**TUBA4A – Tubulin alpha-4A chain in Bos taurus [P81948]**

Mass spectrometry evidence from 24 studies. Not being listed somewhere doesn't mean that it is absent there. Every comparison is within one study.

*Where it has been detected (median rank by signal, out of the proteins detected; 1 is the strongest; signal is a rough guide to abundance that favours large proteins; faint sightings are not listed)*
- endometrial epithelial cells  #33 of 1700 (1 study)
- longissimus thoracis muscle  #110 of 600 (1 study)
- skeletal muscle  #140 of 940 (1 study)
- MDBK cells  #280 of 3100 (1 study)
- MDBK cells (Bos taurus with Caprine alphaherpesvirus 1)  #290 of 3100 (1 study)
- cerebral cortex  #210 of 1200 (1 study)
- blood serum  #160 of 400 (1 study)
- myoblasts  #650 of 4800 (1 study)
- vitreous humor  #330 of 1200 (1 study)
- kidney  #730 of 5200 (1 study)
- milk somatic cells  #450 of 1500 (1 study)
- cumulus cells  #840 of 2100 (1 study)
- embryo  #770 of 1700 (1 study)
- blastocyst  #960 of 2300 (1 study)
- anterior pituitary  #1300 of 3800 (1 study)
- rumen epithelium  #1400 of 3000 (1 study)
- arcuate nucleus  #1800 of 4300 (1 study)
- testis  #2300 of 4400 (1 study)

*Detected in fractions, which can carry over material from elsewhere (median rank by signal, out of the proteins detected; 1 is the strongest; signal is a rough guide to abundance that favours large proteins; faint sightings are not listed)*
- rod outer segments, membranes  #32 of 2900 (1 study)
- oviduct, decellularized extracellular matrix  #39 of 2500 (1 study)
- ovarian cortex, decellularized extracellular matrix  #47 of 1900 (1 study)
- endometrium, decellularized extracellular matrix  #50 of 1900 (1 study)
- fetal bovine serum, small extracellular vesicles  #38 of 800 (1 study)
- lens cortex, soluble fraction  #38 of 710 (1 study)
- ovarian medulla, decellularized extracellular matrix  #73 of 2200 (1 study)
- blood serum, filter-retained particles  #60 of 1100 (1 study)
- vitreous humor, extracellular vesicles  #150 of 970 (1 study)
- uterine fluid, extracellular vesicles  #260 of 1200 (1 study)
- lens cortex, insoluble fraction  #270 of 1200 (1 study)
- heart, mitochondria  #550 of 3500 (1 study)

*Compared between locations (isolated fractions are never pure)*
- endometrium vs oviduct — Bos taurus decellularized extracellular matrix — 1.5-fold lower (n=10)
- outer cortex region 2 vs inner cortex — insoluble fraction of lens cortex fiber cells from bovine lenses — 11-fold higher (n=4)
- ovarian cortex vs ovarian medulla — Bos taurus decellularized extracellular matrix — 1.6-fold higher (n=10)